Mus musculus BLOC-2 complex member HPS5 (Hps5)

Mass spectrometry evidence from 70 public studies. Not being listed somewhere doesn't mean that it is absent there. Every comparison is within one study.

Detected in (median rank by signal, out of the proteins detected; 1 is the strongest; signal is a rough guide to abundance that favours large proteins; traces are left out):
* nucleus pulposus  no. 1200 of 4300 (1 study)
* fetal liver HSPCs  no. 1400 of 3800 (1 study)
* mast cells  no. 2200 of 6600 (1 study)
* ML-1 cells  no. 2400 of 7000 (1 study)
* mini-oocytes  no. 2800 of 6000 (1 study)
* MutuDC cells  no. 2900 of 6400 (1 study)
* preosteoclasts  no. 2800 of 5600 (1 study)
* E0771 cells  no. 3000 of 6000 (1 study)
* B cells  no. 3300 of 7000 (2 studies, 2400 to 4300)
* immortalized bone marrow-derived macrophages  no. 2700 of 4400 (1 study)
* full-grown oocytes  no. 2600 of 4200 (1 study)
* B16-F10 cells  no. 3600 of 7400 (1 study)
* late 2-cell embryo  no. 3000 of 5200 (2 studies, 2800 to 3200)
* late 1-cell embryo  no. 3000 of 5200 (2 studies, 2900 to 3100)
* peritoneal exudate cells  no. 2900 of 4700 (1 study)
* MH22a cells  no. 3400 of 6300 (1 study)
* B16 cells  no. 3200 of 5600 (1 study)
* kidney  no. 4500 of 11000 (1 study)
* bone marrow inflammatory monocytes  no. 3700 of 6700 (1 study)
* embryo head  no. 3900 of 7400 (1 study)
* C2C12 cells  no. 3900 of 7200 (1 study)
* podocytes  no. 4000 of 7400 (1 study)
* MII oocytes  no. 3400 of 5200 (2 studies, 3300 to 3500)
* microglia  no. 4400 of 8500 (2 studies, 3700 to 5100)
* skin fibroblasts  no. 3500 of 5400 (1 study)
* bone marrow-derived macrophages  no. 3800 of 6300 (5 studies, 2200 to 4600)
* glomeruli  no. 4800 of 9700 (1 study)
* spinal cord macrophages  no. 4500 of 8400 (1 study)
* Th2 cells  no. 4200 of 7200 (1 study)
* Hepa 1-6 cells  no. 4400 of 7800 (1 study)
* IMG microglial cells  no. 4600 of 8100 (1 study)
* cytotoxic T cells  no. 4200 of 6600 (1 study)
* embryonic fibroblasts  no. 4500 of 7300 (4 studies, 2800 to 5100)
* embryonic stem cells  no. 4500 of 7200 (1 study)
* muscle stem cells  no. 4600 of 6900 (1 study)
* blood progenitor cells  no. 5100 of 8300 (1 study)
* cultured microglia  no. 4700 of 7000 (1 study)
* subcutaneous adipose tissue  no. 5300 of 8700 (1 study)
* CD8+ T cells  no. 5000 of 7800 (2 studies, 4900 to 5200)
* spleen  no. 4900 of 7100 (2 studies, 4200 to 5500)
* visceral adipose tissue  no. 5400 of 8700 (1 study)
* colon epithelial cells  no. 5400 of 7700 (1 study)
* fibroblasts  no. 5500 of 7900 (1 study)
* brain  no. 6500 of 11000 (1 study)
* colon  no. 5900 of 8700 (2 studies, 5200 to 6600)
* liver  no. 6000 of 8900 (3 studies, 5300 to 6000)
* lung  no. 6200 of 9400 (2 studies, 5900 to 6600)
* hepatoma cells  no. 6000 of 8600 (1 study)

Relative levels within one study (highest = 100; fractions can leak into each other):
* kidney 100, liver 67, brain 42

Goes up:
* medium conditioned for 24 h by gonadal white adipose tissue adipocytes from high-fat-diet-fed mice; medium from Atg7 knockout adipocytes vs medium from wild type adipocytes, both on high-fat diet: 1.5× (n=4)
* livers of adult female mice after 24 h fasting; hepatocyte Tsc1 knockout with RagA GTP vs wild type: 1.5× (n=4)
* cytoplasmic fraction of livers from 3-month-old C57BL/6 mice; hepatocyte-specific Atg7 knockout vs control: 3.6×
* cytoplasmic fraction of livers from 3-month-old C57BL/6 mice; hepatocyte Atg7 knockout with p62 S351A vs control: 2.8×
* spleen of C57BL/6J mice; 4 weeks vs 1 week of age: 1.8× (n=10)

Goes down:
* primary B cells from mouse lymph nodes; activated vs naive: 2.4× (n=3)
* CD19+ B cells sorted from lymph nodes of adult C57BL/6 mice; LPS and IL-4 (24 h) vs naive: 2.7× (n=3)
* B cells purified from lymph nodes of adult C57BL/6 mice; anti-CD40 + IL-4 (40 h) vs naive: 1.7× (n=3)
* B cells purified from lymph nodes of adult C57BL/6 mice; anti-IgM (40 h) vs naive: 2.5× (n=3)
* B cells purified from lymph nodes of adult C57BL/6 mice; anti-IgM + anti-CD40 (40 h) vs naive: 2.4× (n=3)
* B cells purified from lymph nodes of adult C57BL/6 mice; anti-IgM + anti-CD40 + IL-4 (40 h) vs naive: 1.9× (n=3)
* mouse embryonic stem cells (E14TG2a) differentiated towards epiblast-like cells; 48 h of epiblast-like cell induction vs untreated: 1.5× (n=4)
* immortalized bone-marrow-derived macrophages from mice; transfected Kdo2-lipid A (1 ng/mL, 24 h) vs untreated: 1.7× (n=3)
* immortalized bone-marrow-derived macrophages from mice; Pam3CSK4 priming then transfected Kdo2-lipid A vs untreated: 4.1× (n=3)
* immortalized bone-marrow-derived macrophages from mice; Pam3CSK4 priming then transfected lipid IVa vs untreated: 1.6× (n=3)
* kidney of male mice; ischemia-reperfusion injury vs sham, both on control diet: 1.5× (n=3)
* sorted male germ cells from mouse testis; round spermatids vs late diplotene spermatocytes: 3.1× (n=3)

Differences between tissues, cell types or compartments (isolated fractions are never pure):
* Mus musculus; kidney vs brain: 2.3× higher (n=2)
* Mus musculus; liver vs brain: 1.6× higher (n=2)

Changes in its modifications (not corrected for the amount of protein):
* S461 phosphorylation (P59438): ULK1/ULK2 double knockout mouse embryonic fibroblasts; HBSS starvation (1 h) vs fed DMEM, in ULK1-re-expressing cells: 1.7× higher (n=5)
* S461 phosphorylation (P59438): mouse NIH3T3 cell clones stably expressing human Erk1; BVD-523 vs no inhibitor, Erk1 R84S, day 3: 3.1× higher (n=3)
* S509 phosphorylation (P59438): mouse Ba/F3 pro-B cells expressing JAK2 V617F; Ybx1 shRNA knockdown vs non-targeting shRNA: 1.6× lower (n=4)
* S534 phosphorylation (P59438): mouse 3T3-L1 adipocytes differentiated in culture; insulin (100 nM, 10 min) vs no insulin, in control cells: 1.9× lower (n=6)
* S534 phosphorylation (P59438): mouse 3T3-L1 adipocytes differentiated in culture; dexamethasone vs untreated, both unstimulated: 3× lower (n=4)
* S534 phosphorylation (P59438): mouse Ba/F3 pro-B cells expressing JAK2 V617F; MEK inhibitor vs DMSO: 3× lower (n=4)
* S534 phosphorylation (P59438): ULK1/ULK2 double knockout mouse embryonic fibroblasts; HBSS starvation (1 h) vs fed DMEM, in ULK1-re-expressing cells: 1.6× higher (n=5)
* S563 phosphorylation (P59438): mouse 3T3-L1 adipocytes differentiated in culture; dexamethasone vs untreated, both insulin-stimulated: 3.7× lower (n=4)
* S563 phosphorylation (P59438): mouse 3T3-L1 adipocytes differentiated in culture; dexamethasone vs untreated, both unstimulated: 4.1× lower (n=4)
* S563 phosphorylation (P59438): liver of mice; long-acting glucagon analogue vs vehicle, chow diet: 2.1× lower (n=4)
* S563 phosphorylation (P59438): mouse NIH3T3 cell clones stably expressing human Erk1; day 3 vs day 1 after plating, Erk1 R84H: 2.8× lower (n=3)
* S563 phosphorylation (P59438): mouse NIH3T3 cell clones stably expressing human Erk1; day 3 vs day 1 after plating, Erk1 R84S: 3.9× lower (n=3)
* S662 phosphorylation (P59438): mouse Ba/F3 cells expressing FLT3-ITD with the insertion in the tyrosine kinase domain; quizartinib (24 h) vs untreated: 3.1× lower (n=4)
* S662 phosphorylation (P59438): ULK1/ULK2 double knockout mouse embryonic fibroblasts; HBSS starvation (1 h) vs fed DMEM, in ULK1-re-expressing cells: 1.9× higher (n=5)
* S662 phosphorylation (P59438): Erk1-knockout, Erk2-null mouse embryonic stem cells expressing analogue-sensitive Erk2 Q103A and inducible cRAF-ErT2; 4OHT induction of cRAF-ErT2 (2 h) vs non-induced, both with DMSO: 2.7× higher (n=3)
* S662 phosphorylation (P59438): Erk1-knockout, Erk2-null mouse embryonic stem cells expressing analogue-sensitive Erk2 Q103A and inducible cRAF-ErT2; 1-NM-PP1 vs DMSO pretreatment, both with 4OHT induction: 1.8× lower (n=3)
* S693 phosphorylation (P59438): muscle bundles of mice; compound 258 (2 h) vs vehicle (2 h): 2.7× higher (n=5)
* S693 phosphorylation (P59438): muscle bundles of mice; compound 258 (30 min) vs vehicle (30 min): 2.4× higher (n=5)
* T664 phosphorylation (P59438): mouse 3T3-L1 adipocytes differentiated in culture; insulin (100 nM, 10 min) vs no insulin, in MPQ-treated cells: 2.2× higher (n=4)
* T664 phosphorylation (P59438): mouse 3T3-L1 adipocytes differentiated in culture; chronic insulin vs untreated, both insulin-stimulated: 3.3× lower (n=4)
* T664 phosphorylation (P59438): mouse 3T3-L1 adipocytes differentiated in culture; dexamethasone vs untreated, both insulin-stimulated: 2.4× lower (n=4)
* T664 phosphorylation (P59438): mouse 3T3-L1 adipocytes differentiated in culture; antimycin A vs untreated, both insulin-stimulated: 2.2× lower (n=4)